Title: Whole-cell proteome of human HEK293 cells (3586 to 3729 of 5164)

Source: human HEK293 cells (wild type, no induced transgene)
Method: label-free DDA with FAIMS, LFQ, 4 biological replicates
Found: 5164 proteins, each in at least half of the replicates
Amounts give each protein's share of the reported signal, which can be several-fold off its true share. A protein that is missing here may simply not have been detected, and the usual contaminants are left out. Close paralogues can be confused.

AGO2 — 28 ppm
SH3BGRL3 — 28 ppm
CENPH — 28 ppm
ARFGEF2 — 28 ppm
KHDRBS3 — 28 ppm
TBCC — 28 ppm
ZYG11B — 28 ppm
ADO — 28 ppm
TP53BP2 — 28 ppm
GBE1 — 28 ppm
TYW3 — 28 ppm
PIP5K1A — 28 ppm
GRAMD1A — 28 ppm
NEFL — 28 ppm
SLC35B2 — 28 ppm
ZNF384 — 28 ppm
COL6A1 — 28 ppm
UACA — 28 ppm
SETDB1 — 28 ppm
PHKA2 — 28 ppm
RIOX2 — 28 ppm
DUS1L — 28 ppm
TOM1L1 — 28 ppm
CERS1 — 28 ppm
DCAF8 — 28 ppm
COMMD4 — 28 ppm
SCRN3 — 28 ppm
BRD7 — 28 ppm
NPC1 — 28 ppm
NDUFS8 — 28 ppm
LSM14B — 28 ppm
AGO1 — 28 ppm
CEP55 — 28 ppm
STEAP3 — 28 ppm
PPT2 — 28 ppm
ALG9 — 28 ppm
SLC37A4 — 28 ppm
RAB11FIP5 — 28 ppm
DPH2 — 28 ppm
LNPK — 28 ppm
DNAJC1 — 28 ppm
UQCRQ — 28 ppm
ARK2N — 27 ppm
CAMK4 — 27 ppm
MPP1 — 27 ppm
MPP7 — 27 ppm
AP3M2 — 27 ppm
AFG2A — 27 ppm
BPGM — 27 ppm
UGT8 — 27 ppm
CLCN7 — 27 ppm
ZNF771 — 27 ppm
ZNF706 — 27 ppm
DAD1 — 27 ppm
TEX264 — 27 ppm
WLS — 27 ppm
DNAAF10 — 27 ppm, found in 3 of 4
METTL5 — 27 ppm
CIAO2A — 27 ppm, found in 3 of 4
GXYLT1 — 27 ppm
IKBKB — 27 ppm
PAQR4 — 27 ppm
MOXD1 — 27 ppm
NIT2 — 27 ppm
POLB — 27 ppm
PPP2R5C — 27 ppm
WASHC4 — 27 ppm
SIRT2 — 27 ppm
RABEPK — 27 ppm, found in 3 of 4
VEZT — 27 ppm
FAM98C — 27 ppm
ZNF574 — 27 ppm
PISD — 27 ppm, found in 3 of 4
PMS2 — 27 ppm
MBOAT2 — 27 ppm, found in 3 of 4
AMFR — 27 ppm
METTL16 — 27 ppm
STRIP1 — 27 ppm
SETD3 — 27 ppm
RPAP1 — 27 ppm
SLC25A15 — 27 ppm
GTF2H2C/GTF2H2 — 27 ppm
ABR — 27 ppm
ADAM10 — 27 ppm
STIM1 — 27 ppm
MOCS2 — 27 ppm
PPFIBP1 — 27 ppm
ABCF3 — 27 ppm
SPAG5 — 27 ppm
PHF3 — 27 ppm
NF1 — 27 ppm
HIP1 — 27 ppm
PBX1 — 27 ppm
LSR — 27 ppm
MED14 — 27 ppm
LMCD1 — 27 ppm
PPFIA3 — 27 ppm
TDP2 — 27 ppm
BDH2 — 27 ppm
VPS13C — 27 ppm
COG4 — 27 ppm
CDKAL1 — 27 ppm
PATL1 — 27 ppm
GMPPB — 27 ppm
TBC1D24 — 27 ppm
RNF25 — 26 ppm
ZNF451 — 26 ppm
ARFGAP3 — 26 ppm
INTS11 — 26 ppm
ERLIN1 — 26 ppm
SMARCA1 — 26 ppm
AGAP3 — 26 ppm
F11R — 26 ppm
BCL2L13 — 26 ppm
GNB1L — 26 ppm
ALG1 — 26 ppm
MGST1 — 26 ppm, found in 2 of 4
TSSC4 — 26 ppm
ANAPC5 — 26 ppm
MED17 — 26 ppm
VPS72 — 26 ppm
MLST8 — 26 ppm
LDB1 — 26 ppm, found in 2 of 4
RNASEH2C — 26 ppm
KBTBD11 — 26 ppm
PPP1R14C — 26 ppm
NCAPH2 — 26 ppm
SKA2 — 26 ppm
PARVA — 26 ppm
RFTN1 — 26 ppm
MIF — 26 ppm
S100A10 — 26 ppm, found in 3 of 4
PTP4A2/PTP4A1 — 26 ppm, found in 2 of 4
DACH1 — 26 ppm, found in 2 of 4
ZNF292 — 26 ppm
SMC6 — 26 ppm
TFDP1 — 26 ppm
WDR13 — 26 ppm
MGME1 — 26 ppm
TPP1 — 26 ppm, found in 3 of 4
ATAD5 — 26 ppm
CDCA8 — 26 ppm
TOM1 — 26 ppm
SP1 — 26 ppm